**Effect of 6 h USP9X inhibition with WEHI-092 on the proteome of human DLD-1 colorectal cancer cells**

DLD-1 colorectal adenocarcinoma cells were treated with 10 µM WEHI-092 or with DMSO for 6 hours. WEHI-092 is a selective small-molecule inhibitor of USP9X, a deubiquitinase that protects many substrates from proteasomal degradation. Proteins that fall soon after treatment are candidate USP9X substrates or are closely dependent on them.

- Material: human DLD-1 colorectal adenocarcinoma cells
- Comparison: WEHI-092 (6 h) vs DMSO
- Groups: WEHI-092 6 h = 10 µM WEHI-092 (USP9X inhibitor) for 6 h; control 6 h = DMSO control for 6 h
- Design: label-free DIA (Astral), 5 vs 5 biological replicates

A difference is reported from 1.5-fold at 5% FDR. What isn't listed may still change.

Of 8943 proteins tested, 105 were higher and 143 lower in “WEHI-092 6 h” than in “control 6 h”.

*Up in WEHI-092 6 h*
MAN1A1 (Mannosyl-oligosaccharide 1,2-alpha-mannosidase IA): 19×, 5/5 agree; KIF24 (Kinesin-like protein KIF24): 4.9×, 4/4 agree; TYK2 (Non-receptor tyrosine-protein kinase TYK2): 4.6×, 5/5 agree; ZNF696 (Zinc finger protein 696): 2.6×, 5/5 agree; HACE1 (E3 ubiquitin-protein ligase HACE1): 2.6×, 5/5 agree; SLC25A28 (Mitoferrin-2): 2.5×, 5/5 agree; TMC4 (Voltage-gated chloride channel TMC4): 2.5×, 5/5 agree; C16orf87 (UPF0547 protein C16orf87): 2.4×, 5/5 agree; RYK (Tyrosine-protein kinase RYK): 2.3×, 5/5 agree; FBXO38 (F-box only protein 38): 2.3×, 5/5 agree; TSPAN15 (Tetraspanin-15): 2.3×, 5/5 agree; ZNF275 (Zinc finger protein 275): 2.3×, 5/5 agree; SLC4A10 (Sodium-driven chloride bicarbonate exchanger): 2.2×, 5/5 agree; RAB11A (Ras-related protein Rab-11A): 2.2×, 5/5 agree; CGRRF1 (Cell growth regulator with RING finger domain protein 1): 2.2×, 5/5 agree; FAM8A1 (Protein FAM8A1): 2.2×, 5/5 agree; MBD4 (Methyl-CpG-binding domain protein 4): 2.2×, 5/5 agree; AGTPBP1 (Cytosolic carboxypeptidase 1): 2.2×, 5/5 agree; FYN (Tyrosine-protein kinase Fyn): 2.2×, 5/5 agree; TRAIP (E3 ubiquitin-protein ligase TRAIP): 2.1×, 5/5 agree; ZC3H3 (Zinc finger CCCH domain-containing protein 3): 2.1×, 5/5 agree; RNFT1 (E3 ubiquitin-protein ligase RNFT1): 2.1×, 5/5 agree.
NEU3 (Sialidase-3): 2.1×, 5/5 agree; SETD5 (Histone-lysine N-methyltransferase SETD5): 2×, 5/5 agree; NUS1 (Dehydrodolichyl diphosphate synthase complex subunit NUS1): 2×, 5/5 agree; CRY1 (Cryptochrome-1): 2×, 5/5 agree; ZNF174 (Zinc finger protein 174): 1.9×, 5/5 agree; FHIP1B (FHF complex subunit HOOK-interacting protein 1B): 1.9×, 5/5 agree; NKX3-1 (Homeobox protein Nkx-3.1): 1.9×, 5/5 agree; AHDC1 (Transcription factor Gibbin): 1.9×, 5/5 agree; FYTTD1 (UAP56-interacting factor): 1.9×, 5/5 agree; ZNF189 (Zinc finger protein 189): 1.8×, 5/5 agree; MT-ATP8 (ATP synthase F(0) complex subunit 8): 1.8×, 5/5 agree; IPMK (Inositol polyphosphate multikinase): 1.8×, 5/5 agree; CLSTN3 (Calsyntenin-3): 1.8×, 5/5 agree; DONSON (Protein downstream neighbor of Son): 1.8×, 5/5 agree; N4BP2L2 (NEDD4-binding protein 2-like 2): 1.8×, 5/5 agree; NBPF1 (NBPF family member NBPF1): 1.8×, 5/5 agree; KLHDC10 (Kelch domain-containing protein 10): 1.8×, 5/5 agree; FAM210B (Protein FAM210B, mitochondrial): 1.8×, 5/5 agree; PAAF1 (Proteasomal ATPase-associated factor 1): 1.8×, 5/5 agree; PLEKHB2 (Pleckstrin homology domain-containing family B member 2): 1.8×, 5/5 agree; TMEM127 (Transmembrane protein 127): 1.7×, 5/5 agree; NHEJ1 (Non-homologous end-joining factor 1): 1.7×, 5/5 agree.
SINHCAF (SIN3-HDAC complex-associated factor): 1.7×, 5/5 agree; EPHA1 (Ephrin type-A receptor 1): 1.7×, 5/5 agree; RIC1 (Guanine nucleotide exchange factor subunit RIC1): 1.7×, 5/5 agree; CCND3 (G1/S-specific cyclin-D3): 1.7×, 5/5 agree; ZNF516 (Zinc finger protein 516): 1.7×, 5/5 agree; SLC11A2 (Natural resistance-associated macrophage protein 2): 1.7×, 5/5 agree; C2CD2 (C2 domain-containing protein 2): 1.7×, 5/5 agree; KMT2E (Inactive histone-lysine N-methyltransferase 2E): 1.7×, 5/5 agree; NUDT18 (8-oxo-dGDP phosphatase NUDT18): 1.6×, 5/5 agree; ABCD1 (ATP-binding cassette sub-family D member 1): 1.6×, 5/5 agree; KLHL26 (Kelch-like protein 26): 1.6×, 5/5 agree; CHKA (Choline kinase alpha): 1.6×, 5/5 agree; KLHL20 (Kelch-like protein 20): 1.6×, 5/5 agree; ZNF57 (Zinc finger protein 57): 1.6×, 5/5 agree; RLIM (E3 ubiquitin-protein ligase RLIM): 1.6×, 5/5 agree; SUMF1 (Formylglycine-generating enzyme): 1.6×, 5/5 agree; FBXO46 (F-box only protein 46): 1.6×, 5/5 agree; GPRC5C (G-protein coupled receptor family C group 5 member C): 1.6×, 5/5 agree; CPTP (Ceramide-1-phosphate transfer protein): 1.6×, 5/5 agree; AHCYL2 (Adenosylhomocysteinase 3): 1.6×, 5/5 agree; FAM117A (Protein FAM117A): 1.6×, 5/5 agree; FAM76A (Protein FAM76A): 1.6×, 5/5 agree.
GDPD1 (Lysophospholipase D GDPD1): 1.5×, 5/5 agree; ERF (ETS domain-containing transcription factor ERF): 1.5×, 5/5 agree; ID1 (DNA-binding protein inhibitor ID-1): 1.5×, 5/5 agree; NT5C3B (7-methylguanosine phosphate-specific 5'-nucleotidase): 1.5×, 5/5 agree; RTTN (Rotatin): 1.5×, 5/5 agree; TIGD5 (Tigger transposable element-derived protein 5): 1.5×, 5/5 agree; LDAF1 (Lipid droplet assembly factor 1): 1.5×, 4/4 agree; ARL13B (ADP-ribosylation factor-like protein 13B): 1.5×, 5/5 agree; AFF1 (AF4/FMR2 family member 1): 1.5×, 5/5 agree; LRRC8E (Volume-regulated anion channel subunit LRRC8E): 1.5×, 5/5 agree; MYO9B (Unconventional myosin-IXb): 1.5×, 5/5 agree; TOP2B (DNA topoisomerase 2-beta): 1.5×, 5/5 agree; SPNS1 (Protein spinster homolog 1): 1.5×, 5/5 agree; ZC3HC1 (Zinc finger C3HC-type protein 1): 1.5×, 5/5 agree; NUAK2 (NUAK family SNF1-like kinase 2): 1.5×, 5/5 agree; MAP3K1 (Mitogen-activated protein kinase kinase kinase 1): 1.5×, 5/5 agree.

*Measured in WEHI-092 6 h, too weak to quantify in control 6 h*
TFEB (Transcription factor EB): 5/5 replicates; ABTB1 (Ankyrin repeat and BTB/POZ domain-containing protein 1): 5/5 replicates; ZBTB44 (Zinc finger and BTB domain-containing protein 44): 5/5 replicates; RNF24 (RING finger protein 24): 5/5 replicates; CDPF1 (Cysteine-rich DPF motif domain-containing protein 1): 4/5 replicates; SETD9 (SET domain-containing protein 9): 4/5 replicates; SHANK2 (SH3 and multiple ankyrin repeat domains protein 2): 4/5 replicates; TUSC3 (Dolichyl-diphosphooligosaccharide--protein glycosyltransferase subunit TUSC3): 4/5 replicates; ARAP3 (Arf-GAP with Rho-GAP domain, ANK repeat and PH domain-containing protein 3): 5/5 replicates; RANBP17 (Ran-binding protein 17): 5/5 replicates; ZNF563 (Zinc finger protein 563): 5/5 replicates; INVS (Inversin): 5/5 replicates; DET1 (DET1 homolog): 4/5 replicates; ZNF697 (Zinc finger protein 697): 5/5 replicates; ZNF211 (Zinc finger protein 211): 5/5 replicates; RIPK4 (Receptor-interacting serine/threonine-protein kinase 4): 5/5 replicates.
SLC43A2 (Large neutral amino acids transporter small subunit 4): 5/5 replicates; PHC1 (Polyhomeotic-like protein 1): 4/5 replicates; NRIP1 (Nuclear receptor-interacting protein 1): 4/5 replicates; PCNX1 (Pecanex-like protein 1): 5/5 replicates; FAM135A (Protein FAM135A): 5/5 replicates; ATXN7L2 (Ataxin-7-like protein 2): 4/5 replicates; TMEM219 (Insulin-like growth factor-binding protein 3 receptor): 4/5 replicates.

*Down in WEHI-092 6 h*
S100PBP (S100P-binding protein): 25×, 5/5 agree; C1orf216 (UPF0500 protein C1orf216): 20×, 5/5 agree; ARHGEF28 (Rho guanine nucleotide exchange factor 28): 13×, 5/5 agree; SLF2 (SMC5-SMC6 complex localization factor protein 2): 7.8×, 5/5 agree; SMAD2 (Mothers against decapentaplegic homolog 2): 5.2×, 5/5 agree; RNF187 (E3 ubiquitin-protein ligase RNF187): 5×, 5/5 agree; SIX5 (Homeobox protein SIX5): 4.4×, 5/5 agree; CFAP97 (Cilia- and flagella-associated protein 97): 3.4×, 5/5 agree; CHMP4C (Charged multivesicular body protein 4c): 3.1×, 5/5 agree; AKAP11 (A-kinase anchor protein 11): 2.8×, 5/5 agree; PCGF2 (Polycomb group RING finger protein 2): 2.7×, 4/5 agree; TOMM20 (Mitochondrial import receptor subunit TOM20 homolog): 2.7×, 5/5 agree; RNF220 (E3 ubiquitin-protein ligase RNF220): 2.7×, 5/5 agree; DNASE1L1 (Deoxyribonuclease-1-like 1): 2.6×, 5/5 agree; CEP55 (Centrosomal protein of 55 kDa): 2.5×, 5/5 agree; EDF1 (Endothelial differentiation-related factor 1): 2.3×, 5/5 agree; ASCL2 (Achaete-scute homolog 2): 2.3×, 5/5 agree.
PCBD2 (Pterin-4-alpha-carbinolamine dehydratase 2): 2.3×, 5/5 agree; TKT (Transketolase): 2.3×, 5/5 agree; STMN3 (Stathmin-3): 2.3×, 4/4 agree; TRIAP1 (TP53-regulated inhibitor of apoptosis 1): 2.2×, 5/5 agree; PAIP2B (Polyadenylate-binding protein-interacting protein 2B): 2.2×, 4/4 agree; CCDC85B (Coiled-coil domain-containing protein 85B): 2.1×, 5/5 agree; PFDN5 (Prefoldin subunit 5): 2.1×, 5/5 agree; NFYB (Nuclear transcription factor Y subunit beta): 2.1×, 5/5 agree; UBXN2B (UBX domain-containing protein 2B): 2×, 5/5 agree; S100A11 (Protein S100-A11): 2×, 5/5 agree; MX1 (Interferon-induced GTP-binding protein Mx1): 2×, 5/5 agree; CCDC90B (Coiled-coil domain-containing protein 90B, mitochondrial): 2×, 5/5 agree; ACTB (Actin, cytoplasmic 1): 1.9×, 5/5 agree; ICAM2 (Intercellular adhesion molecule 2): 1.9×, 5/5 agree; TMA7 (Translation machinery-associated protein 7): 1.9×, 5/5 agree; TPCN1 (Two pore channel protein 1): 1.9×, 3/3 agree; POLE3 (DNA polymerase epsilon subunit 3): 1.9×, 5/5 agree.
CNBP (CCHC-type zinc finger nucleic acid binding protein): 1.9×, 5/5 agree; NFX1 (Transcriptional repressor NF-X1): 1.9×, 5/5 agree; C1orf53 (Uncharacterized protein C1orf53): 1.9×, 4/4 agree; CYREN (Cell cycle regulator of non-homologous end joining): 1.9×, 5/5 agree; N4BP2 (NEDD4-binding protein 2): 1.9×, 5/5 agree; ENTR1 (Endosome-associated-trafficking regulator 1): 1.9×, 5/5 agree; MED10 (Mediator of RNA polymerase II transcription subunit 10): 1.8×, 5/5 agree; RHOA (Transforming protein RhoA): 1.8×, 5/5 agree; CDC27 (Cell division cycle protein 27 homolog): 1.8×, 5/5 agree; TTC1 (Tetratricopeptide repeat protein 1): 1.8×, 5/5 agree; NBDY (Negative regulator of P-body association): 1.8×, 5/5 agree; TNFRSF12A (Tumor necrosis factor receptor superfamily member 12A): 1.8×, 5/5 agree; DNAJC1 (DnaJ homolog subfamily C member 1): 1.8×, 5/5 agree; PTPRE (Receptor-type tyrosine-protein phosphatase epsilon): 1.8×, 5/5 agree; TCHP (Trichoplein keratin filament-binding protein): 1.8×, 4/4 agree; JDP2 (Jun dimerization protein 2): 1.8×, 5/5 agree; RNF135 (E3 ubiquitin-protein ligase RNF135): 1.8×, 5/5 agree.
SKP1 (S-phase kinase-associated protein 1): 1.8×, 5/5 agree; SETDB1 (Histone-lysine N-methyltransferase SETDB1): 1.8×, 5/5 agree; SKA3 (Spindle and kinetochore-associated protein 3): 1.8×, 5/5 agree; BUD13 (BUD13 homolog): 1.8×, 5/5 agree; TAF7 (Transcription initiation factor TFIID subunit 7): 1.8×, 5/5 agree; CUEDC2 (CUE domain-containing protein 2): 1.7×, 5/5 agree; CAPRIN1 (Caprin-1): 1.7×, 5/5 agree; C9orf78 (Splicing factor C9orf78): 1.7×, 5/5 agree; CREG1 (Protein CREG1): 1.7×, 5/5 agree; E2F3 (Transcription factor E2F3): 1.7×, 5/5 agree; INAVA (Innate immunity activator protein): 1.7×, 5/5 agree; CHMP4A (Charged multivesicular body protein 4a): 1.7×, 5/5 agree; CCDC149 (Coiled-coil domain-containing protein 149): 1.7×, 5/5 agree; AIF1L (Allograft inflammatory factor 1-like): 1.7×, 5/5 agree; HNRNPAB (Heterogeneous nuclear ribonucleoprotein A/B): 1.7×, 5/5 agree; TMOD3 (Tropomodulin-3): 1.7×, 5/5 agree; BIRC5 (Baculoviral IAP repeat-containing protein 5): 1.7×, 5/5 agree.
FEZ2 (Fasciculation and elongation protein zeta-2): 1.7×, 5/5 agree; PTPN18 (Tyrosine-protein phosphatase non-receptor type 18): 1.7×, 4/4 agree; CLGN (Calmegin): 1.7×, 5/5 agree; CD63 (CD63 antigen): 1.7×, 5/5 agree; GPN2 (GPN-loop GTPase 2): 1.7×, 5/5 agree; UQCC2 (Ubiquinol-cytochrome c reductase complex assembly factor 2): 1.7×, 5/5 agree; SDCCAG8 (Serologically defined colon cancer antigen 8): 1.7×, 5/5 agree; CRYZL1 (Quinone oxidoreductase-like protein 1): 1.7×, 5/5 agree; GMNN (Geminin): 1.7×, 5/5 agree; CETN3 (Centrin-3): 1.7×, 5/5 agree; KRI1 (Protein KRI1 homolog): 1.6×, 5/5 agree; NDUFS6 (NADH dehydrogenase [ubiquinone] iron-sulfur protein 6, mitochondrial): 1.6×, 5/5 agree; E4F1 (Transcription factor E4F1): 1.6×, 5/5 agree; COX6B1 (Cytochrome c oxidase subunit 6B1): 1.6×, 5/5 agree; PSMA2 (Proteasome subunit alpha type-2): 1.6×, 5/5 agree; CAST (Calpastatin): 1.6×, 5/5 agree; CDC42EP5 (Cdc42 effector protein 5): 1.6×, 5/5 agree.
CD320 (CD320 antigen): 1.6×, 5/5 agree; SP6 (Transcription factor Sp6): 1.6×, 5/5 agree; SKA1 (SKA complex subunit 1): 1.6×, 5/5 agree; CWF19L1 (CWF19-like protein 1): 1.6×, 5/5 agree; MB (Myoglobin): 1.6×, 5/5 agree; SCARA3 (Scavenger receptor class A member 3): 1.6×, 5/5 agree; TRIM44 (Tripartite motif-containing protein 44): 1.6×, 5/5 agree; PDCL (Phosducin-like protein): 1.6×, 5/5 agree; UBE2R2 (Ubiquitin-conjugating enzyme E2 R2): 1.6×, 5/5 agree; ATP5ME (ATP synthase F(0) complex subunit e, mitochondrial): 1.6×, 5/5 agree; DR1 (Protein Dr1): 1.6×, 5/5 agree; CCDC124 (Coiled-coil domain-containing protein 124): 1.6×, 5/5 agree; LAMB1 (Laminin subunit beta-1): 1.6×, 5/5 agree; POLR3H (DNA-directed RNA polymerase III subunit RPC8): 1.6×, 5/5 agree; UBXN2A (UBX domain-containing protein 2A): 1.6×, 5/5 agree; ANP32B (Acidic leucine-rich nuclear phosphoprotein 32 family member B): 1.6×, 5/5 agree; ARHGEF6 (Rho guanine nucleotide exchange factor 6): 1.6×, 5/5 agree.
TPP1 (Tripeptidyl-peptidase 1): 1.6×, 5/5 agree; KNOP1 (Lysine-rich nucleolar protein 1): 1.6×, 5/5 agree; TXNDC5 (Thioredoxin domain-containing protein 5): 1.6×, 5/5 agree; CCDC43 (Coiled-coil domain-containing protein 43): 1.6×, 5/5 agree; KXD1 (KxDL motif-containing protein 1): 1.6×, 5/5 agree; UBE2C (Ubiquitin-conjugating enzyme E2 C): 1.6×, 5/5 agree; KNSTRN (Small kinetochore-associated protein): 1.6×, 5/5 agree; CHMP2B (Charged multivesicular body protein 2b): 1.6×, 5/5 agree; ZFP36L1 (mRNA decay activator protein ZFP36L1): 1.6×, 5/5 agree; SERF2 (Small EDRK-rich factor 2): 1.6×, 5/5 agree; MEAF6 (Chromatin modification-related protein MEAF6): 1.6×, 5/5 agree; GPBP1 (Vasculin): 1.6×, 5/5 agree; TMEM123 (Porimin): 1.6×, 5/5 agree; ZC3H8 (Zinc finger CCCH domain-containing protein 8): 1.6×, 5/5 agree; BORCS7 (BLOC-1-related complex subunit 7): 1.6×, 5/5 agree; EIF2AK1 (Eukaryotic translation initiation factor 2-alpha kinase 1): 1.6×, 5/5 agree; PDAP1 (28 kDa heat- and acid-stable phosphoprotein): 1.5×, 5/5 agree.
PPP3R1 (Calcineurin subunit B type 1): 1.5×, 5/5 agree; DNAJC9 (DnaJ homolog subfamily C member 9): 1.5×, 5/5 agree; EIF4H (Eukaryotic translation initiation factor 4H): 1.5×, 5/5 agree; ADRM1 (Proteasomal ubiquitin receptor ADRM1): 1.5×, 5/5 agree; RPL5 (Large ribosomal subunit protein uL18): 1.5×, 5/5 agree; ISOC2 (Isochorismatase domain-containing protein 2): 1.5×, 5/5 agree; STAT2 (Signal transducer and activator of transcription 2): 1.5×, 5/5 agree; GGCT (Gamma-glutamylcyclotransferase): 1.5×, 5/5 agree; TMBIM1 (Protein lifeguard 3): 1.5×, 5/5 agree; AIP (AH receptor-interacting protein): 1.5×, 5/5 agree; LAMP2 (Lysosome-associated membrane glycoprotein 2): 1.5×, 5/5 agree; NPC2 (NPC intracellular cholesterol transporter 2): 1.5×, 5/5 agree; CRCP (DNA-directed RNA polymerase III subunit RPC9): 1.5×, 5/5 agree; TNNC1 (Troponin C, slow skeletal and cardiac muscles): 1.5×, 5/5 agree; SMYD4 (Protein-lysine N-methyltransferase SMYD4): 1.5×, 5/5 agree; PKN3 (Serine/threonine-protein kinase N3): 1.5×, 5/5 agree; ZNF706 (Zinc finger protein 706): 1.5×, 5/5 agree.
SMS (Spermine synthase): 1.5×, 5/5 agree; SPAG7 (Sperm-associated antigen 7): 1.5×, 5/5 agree; ANP32E (Acidic leucine-rich nuclear phosphoprotein 32 family member E): 1.5×, 5/5 agree.

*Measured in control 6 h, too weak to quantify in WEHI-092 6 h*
SEC31A (Protein transport protein Sec31A): 4/5 replicates; TNFAIP2 (Tumor necrosis factor alpha-induced protein 2): 4/5 replicates; SVBP (Small vasohibin-binding protein): 5/5 replicates; CCDC66 (Coiled-coil domain-containing protein 66): 5/5 replicates.

The decreases include CEP55, CHMP4C and CFAP97, proteins that drop consistently when USP9X is inhibited, along with the TGF-beta signal transducer SMAD2 and several E3 ligases such as RNF187 and RNF220. The increases form no obvious single theme. Some of the largest folds belong to low-abundance proteins, which makes them less certain.